# SCaMC, Short Calcium-binding mitochondrial carrier, isoform D, Drosophila melanogaster

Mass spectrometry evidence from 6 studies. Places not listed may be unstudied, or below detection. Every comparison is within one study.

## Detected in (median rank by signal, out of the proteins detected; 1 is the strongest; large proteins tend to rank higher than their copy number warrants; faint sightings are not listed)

head: #1700 of 5300 (3 studies, 1700 to 1900)
prepupa: #2900 of 6900 (1 study)
larva: #3400 of 5100 (2 studies, 3200 to 3500)

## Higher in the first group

POLγ exonuclease-deficient mtDNA mutator vs tamas wild-type control — fat body of third instar Drosophila melanogaster larvae — 4.6x (n=4)
Fl(2)d knockdown vs lacZ control knockdown — Drosophila S2R+ cells — 1.8x (n=4)